Title: Soluble proteome of Thermochaetoides thermophila mycelium across size-exclusion fractions (1 to 297 of 1784)

Mycelium of the thermophilic filamentous fungus Thermochaetoides thermophila (formerly Chaetomium thermophilum), grown at 52°C, was mechanically lysed. The extract was cleared by low-speed and ultracentrifugation, concentrated on a 100 kDa cut-off filter and separated by size-exclusion chromatography. Each fraction was analysed by label-free mass spectrometry, and the fractions were summed here to give an overall view of the soluble material. The study used this fractionation to locate the native tetrameric myo-inositol-1-phosphate synthase, which converts glucose-6-phosphate to inositol phosphate in the first step of inositol synthesis.

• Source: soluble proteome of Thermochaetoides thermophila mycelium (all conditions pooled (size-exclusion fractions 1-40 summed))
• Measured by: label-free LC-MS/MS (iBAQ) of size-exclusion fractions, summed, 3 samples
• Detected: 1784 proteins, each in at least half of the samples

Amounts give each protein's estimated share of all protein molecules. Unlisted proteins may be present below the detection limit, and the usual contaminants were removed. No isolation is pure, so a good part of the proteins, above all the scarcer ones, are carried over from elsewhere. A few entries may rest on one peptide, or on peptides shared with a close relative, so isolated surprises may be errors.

• CTHT_0004880 (Glyceraldehyde-3-phosphate dehydrogenase) [G0RXZ8]; 4.6%
• CTHT_0042100 (Putative heat shock protein) [G0SAF6]; 4.3%
• CTHT_0067300 (Enolase) [G0SGR6]; 2.7%
• CTHT_0006080 (Mitochondrial heat shock protein 60-like protein) [G0RYB3]; 2.1%
• CTHT_0063710 (Large ribosomal subunit protein P1) [G0SEG9]; 1.7%
• CTHT_0052500 (inositol-3-phosphate synthase) [G0SDP4]; 1.7%
• CTHT_0068330 (Heat shock protein hsp90-like protein) [G0SH15]; 1.6%
• CTHT_0003770 (Glutamine synthetase) [G0RZQ2]; 1.5%
• CTHT_0012210 (Elongation factor 1-alpha) [G0S136]; 1.5%
• CTHT_0007430 (Heat shock protein 70-like protein) [G0RYP6]; 1.3%
• CTHT_0033740 (Iron-sulfur cluster biogenesis chaperone, mitochondrial) [G0S5V3]; 1.1%
• CTHT_0026550 (Ran-specific GTPase-activating protein 1-like protein) [G0S6K6]; 1.1%
• CTHT_0007360 (60S ribosomal protein L26-like protein) [G0RYN9]; 0.79%
• CTHT_0037790 (40S ribosomal protein S17-like protein) [G0S871]; 0.78%
• CTHT_0025560 (Single-stranded DNA-binding protein) [G0S604]; 0.72%
• CTHT_0023090 (60S ribosomal protein L2-like protein) [G0S4P8]; 0.71%
• CTHT_0015970 (ATP citrate synthase) [G0S248]; 0.71%
• CTHT_0014480 (Nascent polypeptide-associated complex subunit alpha) [G0S1Q9]; 0.71%
• CTHT_0071230 (40S ribosomal protein S14-like protein) [G0SFL1]; 0.7%
• CTHT_0061540 (60S ribosomal protein L4-like protein) [G0SFC3]; 0.69%
• CTHT_0066380 (60S ribosomal protein L12-like protein) [G0SGH8]; 0.69%
• CTHT_0031560 (Adenosylhomocysteinase) [G0S4M7]; 0.68%
• CTHT_0014630 (Ribosomal protein s27-like protein) [G0S1S4]; 0.67%
• CTHT_0023650 (60S ribosomal protein L25-like protein) [G0S507]; 0.67%
• RPS0 (Small ribosomal subunit protein uS2) [G0RYF9]; 0.67%
• CTHT_0011760 (60S ribosomal protein l21-like protein) [G0S0Z3]; 0.66%
• CTHT_0054160 (14-3-3 domain-containing protein) [G0SBN0]; 0.66%
• CTHT_0015350 (40S ribosomal protein s5-like protein) [G0S1Z0]; 0.63%
• CTHT_0071220 (60S ribosomal protein l7-like protein) [G0SFL0]; 0.62%
• CTHT_0045000 (60S ribosomal protein L13) [G0S992]; 0.61%
• CTHT_0009060 (60S acidic ribosomal protein P2-like protein) [G0S079]; 0.61%
• CTHT_0013420 (Transaldolase) [G0S1F6]; 0.6%
• CTHT_0021240 (40S ribosomal protein S7) [G0S8C4]; 0.59%
• CTHT_0064950 (Nucleoside diphosphate kinase) [G0SG41]; 0.59%
• CTHT_0018830 (40S ribosomal protein S26) [G0S2X4]; 0.58%
• CTHT_0017880 (Pyruvate kinase) [G0S2N6]; 0.57%
• CTHT_0062070 (Actin) [G0SE15]; 0.57%
• CTHT_0037370 (Phosphoglycerate kinase) [G0S7X8]; 0.56%
• CTHT_0005360 (40S ribosomal protein S8) [G0RY45]; 0.53%
• CTHT_0026460 (Putative ribosomal protein) [G0S6J7]; 0.5%
• CTHT_0005340 (40S ribosomal protein S6) [G0RY43]; 0.5%
• CTHT_0046150 (peptidylprolyl isomerase) [G0S9J9]; 0.49%
• CTHT_0031390 (Putative mitochondrial 10 kDa heat shock protein) [G0S4L1]; 0.48%
• CTHT_0009640 (60S ribosomal protein L6) [G0S0D6]; 0.48%
• CTHT_0026360 (40S ribosomal protein S3) [G0S6I7]; 0.48%
• CTHT_0054410 (Putative 14-3-3 protein) [G0SBQ5]; 0.48%
• CTHT_0070250 (Putative 60S ribosomal protein) [G0SHJ6]; 0.47%
• CTHT_0060270 (6-phosphogluconate dehydrogenase, decarboxylating) [G0SEZ8]; 0.47%
• CTHT_0066780 (Transketolase) [G0SGL7]; 0.47%
• CTHT_0032190 (Malate dehydrogenase) [G0S4Z3]; 0.46%
• CTHT_0050360 (Fructose-bisphosphate aldolase) [G0SD09]; 0.46%
• CTHT_0033570 (Elongation factor 2) [G0S5T7]; 0.45%
• CTHT_0014710 (Aspartate-semialdehyde dehydrogenase) [G0S1T1]; 0.45%
• CTHT_0054890 (acetyl-CoA C-acetyltransferase) [G0SBV1]; 0.44%
• CTHT_0044020 (Glutamate pyruvate transaminase) [G0S8Z8]; 0.43%
• CTHT_0011850 (Ribosomal protein L37) [G0S101]; 0.41%
• CTHT_0042550 (60S ribosomal protein L8) [G0SAJ9]; 0.41%
• CTHT_0073550 (Meiotic expression up-regulated protein 6 PH domain-containing protein) [G0SHV9]; 0.4%
• CTHT_0014490 (60S ribosomal protein L14-like protein) [G0S1R0]; 0.4%
• CTHT_0067970 (Large ribosomal subunit protein uL22) [G0SGY1]; 0.39%
• CTHT_0045230 (Ribosomal protein L18-like protein) [G0S9B5]; 0.39%
• CTHT_0047780 (Elongation factor 1-beta) [G0SAU1]; 0.39%
• CTHT_0034440 (RRM domain-containing protein) [G0S6C7]; 0.38%
• HT_0063640 (Large ribosomal subunit protein uL18) [G0SEG2]; 0.38%
• CTHT_0002720 (60S ribosomal protein L27) [G0RZE9]; 0.38%
• CTHT_0067360 (Protein disulfide-isomerase) [G0SGS2]; 0.38%
• CTHT_0027890 (Putative tropomyosin protein) [G0S7E8]; 0.38%
• CTHT_0008580 (O-acetylhomoserine aminocarboxypropyltransferase) [G0S034]; 0.38%
• CTHT_0054170 (60S ribosomal protein L36) [G0SBN1]; 0.37%
• CTHT_0063830 (60S ribosomal protein L10-like protein) [G0SEI1]; 0.36%
• CTHT_0071200 (40S ribosomal protein S19-like protein) [G0SFK8]; 0.36%
• CTHT_0005000 (coproporphyrinogen oxidase) [G0RY10]; 0.36%
• CTHT_0070080 (40S ribosomal protein S12) [G0SHH9]; 0.36%
• CTHT_0056900 (60S ribosomal protein L20) [G0SCE2]; 0.36%
• CTHT_0020000 (40S ribosomal protein S20-like protein) [G0S379]; 0.36%
• CTHT_0029120 (3-hydroxybutyryl-CoA dehydrogenase-like protein) [G0S824]; 0.35%
• CTHT_0022330 (Hyaluronan/mRNA-binding protein domain-containing protein) [G0S428]; 0.34%
• CTHT_0009120 (40S ribosomal protein s15-like protein) [G0S084]; 0.33%
• CTHT_0021640 (Uncharacterized protein) [G0S3L0]; 0.33%
• CTHT_0044760 (homocitrate synthase) [G0S969]; 0.33%
• CTHT_0011770 (40S ribosomal protein s9-like protein) [G0S0Z4]; 0.33%
• CTHT_0054540 (40S ribosomal protein S16-like protein) [G0SBR7]; 0.33%
• CTHT_0067860 (Elongation factor 1-gamma-like protein) [G0SGX0]; 0.33%
• CTHT_0052850 (60S ribosomal protein L22-like protein) [G0SDS8]; 0.33%
• CTHT_0005590 (Putative Co-chaperone protein) [G0RY65]; 0.33%
• CTHT_0060290 (40S ribosomal protein S11-like protein) [G0SF00]; 0.32%
• CTHT_0009740 (60S ribosomal protein l9-like protein) [G0S0E5]; 0.32%
• CTHT_0023250 (5-methyltetrahydropteroyltriglutamate--homocysteine S-methyltransferase) [G0S4R4]; 0.32%
• CTHT_0008530 (Citrate synthase) [G0S029]; 0.31%
• CTHT_0057640 (60S ribosomal protein l33-like protein) [G0SCL3]; 0.31%
• CTHT_0015250 (Tubulin alpha chain) [G0S1Y1]; 0.31%
• CTHT_0025650 (Triosephosphate isomerase) [G0S613]; 0.3%
• CTHT_0068840 (60S ribosomal protein L16-like protein) [G0SH61]; 0.3%
• HT_0072970 (Large ribosomal subunit protein uL5) [G0SHQ2]; 0.3%
• CTHT_0044390 (Phosphoenolpyruvate carboxykinase (ATP)) [G0S935]; 0.29%
• CTHT_0070260 (Malate dehydrogenase) [G0SHJ7]; 0.29%
• CTHT_0013170 (2-methylcitrate dehydratase-like protein) [G0S1D1]; 0.29%
• CTHT_0004490 (Large ribosomal subunit protein uL3) [G0RXW1]; 0.29%
• CTHT_0002100 (Ribosomal protein L15) [G0RZ88]; 0.29%
• CTHT_0014380 (60S ribosomal protein L24-like protein) [G0S1P9]; 0.28%
• CTHT_0047710 (Putative mitochondrial peroxiredoxin prx1 protein) [G0SAT5]; 0.28%
• CTHT_0046280 (AMP-activated protein kinase glycogen-binding domain-containing protein) [G0S9L1]; 0.28%
• CTHT_0053750 (UTP--glucose-1-phosphate uridylyltransferase) [G0SBJ0]; 0.27%
• CTHT_0005070 (40S ribosomal protein s23-like protein) [G0RY17]; 0.27%
• CTHT_0048590 (Dihydrolipoamide dehydrogenase) [G0SB20]; 0.27%
• CTHT_0059140 (Putative 60S ribosomal protein) [G0SD68]; 0.27%
• CTHT_0017250 (Phosphoketolase-like protein) [G0S2H5]; 0.26%
• CTHT_0027970 (Glutamate dehydrogenase) [G0S7F6]; 0.26%
• CTHT_0003530 (40S ribosomal protein S13-like protein) [G0RZM9]; 0.26%
• CTHT_0047910 (Small ribosomal subunit protein uS5) [G0SAV4]; 0.26%
• CTHT_0053570 (Uncharacterized protein) [G0SDZ7]; 0.26%
• RPS1 (Small ribosomal subunit protein eS1) [G0S7T8]; 0.25%
• CTHT_0016310 (Serine hydroxymethyltransferase) [G0S282]; 0.25%
• CTHT_0070090 (40S ribosomal protein S22-like protein) [G0SHI0]; 0.25%
• CTHT_0027000 (60S ribosomal protein L32-like protein) [G0S6V4]; 0.25%
• CTHT_0014390 (Nascent polypeptide-associated complex subunit beta) [G0S1Q0]; 0.24%
• CTHT_0037170 (pyridoxal 5'-phosphate synthase (glutamine hydrolyzing)) [G0S7V9]; 0.24%
• CTHT_0047160 (Putative guanine nucleotide-binding protein) [G0S9U0]; 0.24%
• CTHT_0018840 (40S ribosomal protein S27a-like protein) [G0S2X5]; 0.24%
• CTHT_0012920 (40S ribosomal protein S4) [G0S1A6]; 0.24%
• CTHT_0023560 (Ribosomal protein) [G0S4Z9]; 0.24%
• CTHT_0002610 (40S ribosomal protein s10-like protein) [G0RZD8]; 0.24%
• CTHT_0035860 (Uncharacterized protein) [G0S721]; 0.22%
• CTHT_0044200 (Endoplasmic reticulum chaperone BiP) [G0S916]; 0.22%
• CTHT_0015950 (ATP citrate synthase) [G0S246]; 0.22%
• CTHT_0074200 (40S ribosomal protein S21-like protein) [G0SI21]; 0.22%
• CTHT_0029880 (Uncharacterized protein) [G0S8H3]; 0.21%
• CTHT_0052630 (S-(hydroxymethyl)glutathione dehydrogenase) [G0SDQ6]; 0.21%
• CTHT_0037110 (Short/branched chain specific acyl-CoA dehydrogenase, mitochondrial) [G0S7P9]; 0.2%
• CTHT_0063820 (60S ribosomal protein l30-like protein) [G0SEI0]; 0.2%
• CTHT_0046180 (Isocitrate dehydrogenase [NADP]) [G0S9K2]; 0.19%
• CTHT_0033640 (Isocitrate dehydrogenase [NAD] subunit 2, mitochondrial) [G0S5U4]; 0.19%
• CTHT_0009260 (S-adenosylmethionine synthase) [G0S098]; 0.19%
• CTHT_0026110 (60S ribosomal protein L43-like protein) [G0S6B0]; 0.19%
• CTHT_0073860 (L-arabinitol 4-dehydrogenase) [G0SHY8]; 0.19%
• CTHT_0006240 (ATP synthase subunit beta) [G0RYC9]; 0.19%
• FDH (Formate dehydrogenase) [G0SGU4]; 0.18%
• CTHT_0055270 (Putative heat shock protein) [G0SBY8]; 0.18%
• CTHT_0048180 (dihydrolipoyllysine-residue succinyltransferase) [G0SAX9]; 0.18%
• CTHT_0012530 (fumarate hydratase) [G0S168]; 0.18%
• CTHT_0013310 (Isovaleryl-CoA dehydrogenase-like protein) [G0S1E5]; 0.17%
• CTHT_0047460 (argininosuccinate lyase) [G0S9W9]; 0.17%
• CTHT_0067070 (60S acidic ribosomal protein P0) [G0SGP3]; 0.17%
• CTHT_0022050 (Cystathionine beta-synthase) [G0S402]; 0.17%
• CTHT_0016420 (2,3-bisphosphoglycerate-independent phosphoglycerate mutase) [G0S293]; 0.16%
• CTHT_0054290 (Inorganic pyrophosphatase) [G0SBP3]; 0.16%
• CTHT_0052820 (Uncharacterized protein) [G0SDS5]; 0.16%
• CTHT_0028080 (2-oxoglutarate reductase) [G0S7G7]; 0.15%
• CTHT_0062570 (Spermidine synthase-like protein) [G0SE62]; 0.15%
• CTHT_0032020 (Dihydrolipoyllysine-residue acetyltransferase component of pyruvate dehydrogenase complex, mitochondrial) [G0S4X6]; 0.15%
• CTHT_0024020 (Adenylosuccinate lyase) [G0S543]; 0.15%
• CTHT_0071430 (Ribosomal protein l34-like protein) [G0SFN0]; 0.15%
• CTHT_0028030 (serine--tRNA ligase) [G0S7G2]; 0.14%
• CTHT_0016030 (Argininosuccinate synthase) [G0S254]; 0.14%
• CTHT_0012270 (2-isopropylmalate synthase) [G0S142]; 0.14%
• CTHT_0015340 (40S ribosomal protein S25) [G0S1Y9]; 0.14%
• CTHT_0062930 (Branched-chain-amino-acid aminotransferase) [G0SE93]; 0.14%
• CTHT_0024950 (glutamate--tRNA ligase) [G0S5P0]; 0.14%
• CTHT_0059680 (ATP phosphoribosyltransferase) [G0SET9]; 0.13%
• CTHT_0044380 (Probable lysine--tRNA ligase, cytoplasmic) [G0S934]; 0.13%
• CTHT_0063920 (Proteasome alpha-type subunits domain-containing protein) [G0SEJ0]; 0.13%
• CTHT_0073290 (Tubulin alpha chain) [G0SHT4]; 0.13%
• CTHT_0048840 (Aconitate hydratase, mitochondrial) [G0SB45]; 0.13%
• CTHT_0041970.2 (Small ribosomal subunit protein eS24) [P0CU28]; 0.13%
• CTHT_0070770 (Probable enoyl-CoA hydratase, mitochondrial) [G0SFG9]; 0.13%
• CTHT_0067510 (Large ribosomal subunit protein uL15) [G0SGT6]; 0.13%
• SSB1 (Ribosome-associated molecular chaperone SSB1) [G0SCU5]; 0.13%
• CTHT_0002740 (UDP-galactopyranose mutase-like protein) [G0RZF1]; 0.12%
• CTHT_0055800 (Isocitrate dehydrogenase [NAD] subunit 1, mitochondrial) [G0SC38]; 0.12%
• CTHT_0019540 (Trehalose synthase-like protein) [G0S338]; 0.12%
• CTHT_0015400 (leucine--tRNA ligase) [G0S1Z5]; 0.12%
• CTHT_0002700 (4-hydroxyphenylpyruvate dioxygenase) [G0RZE7]; 0.12%
• CTHT_0073000 (Pyruvate carboxylase) [G0SHQ5]; 0.12%
• CTHT_0011860 (Valine--tRNA ligase, mitochondrial) [G0S102]; 0.12%
• CTHT_0000590 (alcohol dehydrogenase (NADP(+))) [G0RYU3]; 0.12%
• CTHT_0046470 (40S ribosomal protein S28-like protein) [G0S9M9]; 0.12%
• CTHT_0057880 (Putative bifunctional purine biosynthesis protein) [G0SCN7]; 0.12%
• CTHT_0004390 (Methyltransferase-like protein) [G0RZV9]; 0.11%
• CTHT_0021400 (Putative thiamin pyrophosphate binding protein) [G0S3I7]; 0.11%
• CTHT_0073980 (NADP-dependent oxidoreductase domain-containing protein) [G0SI00]; 0.11%
• CTHT_0067840 (Calmodulin) [G0SGW8]; 0.11%
• CTHT_0060070 (Uncharacterized protein) [G0SEX8]; 0.11%
• CTHT_0023340 (glycine--tRNA ligase) [G0S4S3]; 0.11%
• CTHT_0028210 (Proteasome subunit alpha type) [G0S7I0]; 0.11%
• CTHT_0035530 (Putative tRNA-binding protein) [G0S6Y9]; 0.11%
• CTHT_0053970 (GTP-binding nuclear protein) [G0SBL1]; 0.11%
• CTHT_0054940 (fumarate reductase (NADH)) [G0SBV6]; 0.11%
• CTHT_0060780 (Nuclear movement protein nudC) [G0SF47]; 0.1%
• CTHT_0026190 (Hsp90 chaperone protein kinase-targeting subunit) [G0S6B8]; 0.1%
• CTHT_0064110 (Proteasome subunit alpha type) [G0SEK9]; 0.1%
• CTHT_0003760 (Globin-sensor domain-containing protein) [G0RZQ1]; 0.1%
• CTHT_0060010 (L-glutamate gamma-semialdehyde dehydrogenase) [G0SEX2]; 0.1%
• CTHT_0030680 (peptidylprolyl isomerase) [G0S447]; 0.1%
• CTHT_0043810 (Homoserine dehydrogenase) [G0S8X8]; 0.099%
• CTHT_0058240 (Dynein light chain) [G0SCS3]; 0.098%
• CTHT_0073120 (ATP synthase subunit alpha) [G0SHR7]; 0.098%
• CTHT_0003330 (Small nuclear ribonucleoprotein Sm D1) [G0RZL0]; 0.096%
• CTHT_0015480 (Chorismate synthase) [G0S202]; 0.095%
• CTHT_0001270 (2-oxoglutarate dehydrogenase, mitochondrial) [G0RZ09]; 0.094%
• CTHT_0027280 (Putative cell division control protein) [G0S6Y2]; 0.094%
• CTHT_0070180 (Putative bifunctional purine biosynthetic protein) [G0SHI9]; 0.092%
• CTHT_0043740 (Hydroxymethylglutaryl-CoA synthase) [G0S8X1]; 0.091%
• CTHT_0031990 (DNA-directed RNA polymerase III subunit) [G0S4X3]; 0.09%
• CTHT_0055350 (60S ribosomal protein L44-like protein) [G0SBZ6]; 0.089%
• CTHT_0020550 (Aminopeptidase) [G0S3C8]; 0.089%
• CTHT_0050510 (Glc8 protein) [G0SD23]; 0.087%
• CTHT_0054710 (Putative GTPase activating protein) [G0SBT4]; 0.085%
• CTHT_0003740 (glutamine--fructose-6-phosphate transaminase (isomerizing)) [G0RZP9]; 0.085%
• CTHT_0068800 (Succinate--CoA ligase [ADP-forming] subunit alpha, mitochondrial) [G0SH58]; 0.084%
• CTHT_0041050 (Tubulin beta chain) [G0SA54]; 0.083%
• CTHT_0045940 (Putative dynein light chain protein) [G0S9H8]; 0.082%
• CTHT_0059500 (Phospho-2-dehydro-3-deoxyheptonate aldolase) [G0SES1]; 0.081%
• HCR1 (Eukaryotic translation initiation factor 3 subunit J) [G0S3T4]; 0.081%
• CTHT_0005220 (Zinc finger domain-containing protein) [G0RY32]; 0.08%
• CTHT_0067310 (Aminopeptidase) [G0SGR7]; 0.079%
• CTHT_0003440 (Arp2/3 complex 34 kDa subunit) [G0RZM0]; 0.079%
• CTHT_0026690 (methionine--tRNA ligase) [G0S6M0]; 0.079%
• CTHT_0061230 (Putative GTP binding protein) [G0SF92]; 0.078%
• CTHT_0069820 (Pyruvate dehydrogenase E1 component subunit alpha, mitochondrial) [G0SHF3]; 0.078%
• CTHT_0049080 (Arginase) [G0SB67]; 0.077%
• CTHT_0060690 (Histidine biosynthesis trifunctional protein) [G0SF38]; 0.074%
• CTHT_0011000 (Septin-type G domain-containing protein) [G0S0R8]; 0.074%
• CTHT_0034340 (acetyl-CoA C-acetyltransferase) [G0S665]; 0.074%
• CTHT_0015140 (Acetyl-CoA hydrolase) [G0S1X1]; 0.074%
• CTHT_0042990 (Polyadenylate-binding protein) [G0SAP2]; 0.073%
• CTHT_0054190 (Proteasome subunit beta) [G0SBN3]; 0.073%
• CTHT_0012830 (Vacuolar ATP synthase subunit e-like protein) [G0S198]; 0.073%
• CTHT_0006880 (Orotidine 5'-phosphate decarboxylase) [G0RYJ1]; 0.072%
• CTHT_0047070 (Serine hydroxymethyltransferase) [G0S9T2]; 0.072%
• CTHT_0060430 (Inosine-5'-monophosphate dehydrogenase) [G0SF13]; 0.072%
• CTHT_0026290 (Adenylosuccinate synthetase) [G0S6I0]; 0.072%
• CTHT_0008270 (Glutamate synthase [NADH]) [G0S005]; 0.071%
• CTHT_0042770 (Altered inheritance of mitochondria protein 21) [G0SAM1]; 0.071%
• CTHT_0007020 (Uncharacterized protein) [G0RYK5]; 0.069%
• CTHT_0020910 (Diphosphomevalonate decarboxylase) [G0S3G3]; 0.069%
• CTHT_0037010 (WSC domain-containing protein) [G0S7P0]; 0.069%
• CTHT_0010310 (Phosphoglucomutase) [G0S0K2]; 0.068%
• CTHT_0023380 (Putative curved DNA-binding protein) [G0S4S7]; 0.068%
• CTHT_0036140 (proline--tRNA ligase) [G0S7A3]; 0.068%
• CTHT_0035120 (Glucose-6-phosphate isomerase) [G0S6P5]; 0.067%
• CTHT_0047210 (CCHC-type domain-containing protein) [G0S9U5]; 0.067%
• CTHT_0028580 (Putative farnesyl pyrophosphate protein) [G0S7R8]; 0.066%
• CTHT_0065790 (Saccharopine dehydrogenase [NADP(+), L-glutamate-forming]) [G0SGC1]; 0.066%
• CTHT_0004310 (SH3b domain-containing protein) [G0RZV2]; 0.065%
• CTHT_0053310 (Obg-like ATPase 1) [G0SDX2]; 0.065%
• CTHT_0011590 (ARP2/3 complex 20 kDa subunit-like protein) [G0S0X6]; 0.064%
• CTHT_0036130 (T-complex protein 1 subunit alpha) [G0S7A2]; 0.064%
• CTHT_0062540 (Glutamine synthetase) [G0SE59]; 0.063%
• CTHT_0039930 (arginine--tRNA ligase) [G0S8Q1]; 0.063%
• CTHT_0034390 (Uncharacterized protein) [G0S669]; 0.063%
• CTHT_0054460 (T-complex protein 1 subunit delta) [G0SBR0]; 0.063%
• CTHT_0017340 (Uncharacterized protein) [G0S2I4]; 0.063%
• CTHT_0059300 (Proteasome subunit alpha type) [G0SD84]; 0.063%
• CTHT_0029600 (Proteasome alpha-type subunits domain-containing protein) [G0S8E5]; 0.062%
• CTHT_0006350 (Pyruvate dehydrogenase E1 component subunit beta, mitochondrial) [G0RYE0]; 0.062%
• CTHT_0028130 (phosphoserine transaminase) [G0S7H2]; 0.062%
• CTHT_0005390 (Succinate--CoA ligase [ADP-forming] subunit beta, mitochondrial) [G0RY46]; 0.062%
• CTHT_0025730 (UV excision repair protein RAD23) [G0S673]; 0.061%
• CTHT_0036600 (GMP synthase [glutamine-hydrolyzing]) [G0S7K1]; 0.061%
• CTHT_0029030 (Methyltransferase-like protein) [G0S816]; 0.06%
• CTHT_0069950 (asparagine--tRNA ligase) [G0SHG6]; 0.06%
• CTHT_0057790 (Histidine--tRNA ligase, mitochondrial) [G0SCM8]; 0.06%
• CTHT_0063180 (Hyaluronan/mRNA-binding protein domain-containing protein) [G0SEB7]; 0.06%
• CTHT_0010260 (Putative proteasome protein) [G0S0J7]; 0.059%
• CTHT_0044520 (homogentisate 1,2-dioxygenase) [G0S946]; 0.058%
• CTHT_0067210 (ATP-dependent RNA helicase eIF4A) [G0SGQ7]; 0.057%
• CTHT_0057650 (Glucose-6-phosphate 1-dehydrogenase) [G0SCL4]; 0.057%
• CTHT_0051500 (glutamate-5-semialdehyde dehydrogenase) [G0SDE5]; 0.057%
• CTHT_0055530 (L-lactate dehydrogenase) [G0SC13]; 0.057%
• CTHT_0029670 (Rab GDP dissociation inhibitor) [G0S8F2]; 0.056%
• CTHT_0044900 (Xanthine phosphoribosyltransferase-like protein) [G0S983]; 0.056%
• CTHT_0000600 (Aspartate aminotransferase) [G0RYU4]; 0.055%
• ALA1 (Alanine--tRNA ligase) [G0SF58]; 0.055%
• ADK1 (Adenylate kinase) [G0RY15]; 0.054%
• CTHT_0028090 (Putative nucleosome assembly protein) [G0S7G8]; 0.054%
• CTHT_0012610 (Phosphopantothenate-cysteine ligase-like protein) [G0S176]; 0.054%
• CTHT_0018780 (Uncharacterized protein) [G0S2X0]; 0.054%
• CTHT_0074440 (60S ribosomal protein l23-like protein) [G0SI44]; 0.053%
• CTHT_0061330 (Nucleosome assembly protein) [G0SFA2]; 0.053%
• CTHT_0010030 (Probable acetate kinase) [G0S0H4]; 0.053%
• CTHT_0019120 (T-complex protein 1 subunit zeta) [G0S2Z9]; 0.053%
• MET3 (Sulfate adenylyltransferase) [G0S120]; 0.052%
• CTHT_0036610 (cyclin-dependent kinase) [G0S7K2]; 0.052%
• CTHT_0033250 (DJ-1/PfpI domain-containing protein) [G0S5K2]; 0.052%
• CTHT_0061090 (cystathionine gamma-lyase) [G0SF78]; 0.051%
• CTHT_0037750 (Fatty acid synthase subunit beta) [G0S867]; 0.051%
• CTHT_0010790 (Putative short-chain protein) [G0S0P8]; 0.051%
• CTHT_0016370 (Aspartic-type endopeptidase-like protein) [G0S288]; 0.051%
• CTHT_0025050 (Pyruvate dehydrogenase complex protein X component, mitochondrial) [G0S5Q0]; 0.05%
• CTHT_0063970 (Mannose-1-phosphate guanyltransferase) [G0SEJ5]; 0.05%
• CTHT_0008700 (Ornithine carbamoyltransferase, mitochondrial) [G0S045]; 0.05%
• CTHT_0026160 (T-complex protein 1 subunit theta-like protein) [G0S6B5]; 0.05%
• CTHT_0040340 (Glutamate carboxypeptidase-like protein) [G0S9Y6]; 0.05%
• CTHT_0013320 (methylcrotonoyl-CoA carboxylase) [G0S1E6]; 0.05%
• CTHT_0061010 (Proliferating cell nuclear antigen) [G0SF70]; 0.049%
• CTHT_0007350 (Isoleucine--tRNA ligase, cytoplasmic) [G0RYN8]; 0.049%
• CTHT_0005300 (Vacuolar proton pump subunit B) [G0RY39]; 0.049%

Glycolytic enzymes such as glyceraldehyde-3-phosphate dehydrogenase and enolase lead the list, along with cytosolic and mitochondrial chaperones and many ribosomal proteins. Inositol-3-phosphate synthase and glutamine synthetase both rank very high, which fits their being large, abundant soluble complexes in this fungus. Values are each protein's share of the summed signal, not absolute amounts. The material passed a 100 kDa concentration step, so it likely over-represents large complexes compared with a whole-cell lysate; several mitochondrial proteins also appear, suggesting that some mitochondria broke open during lysis.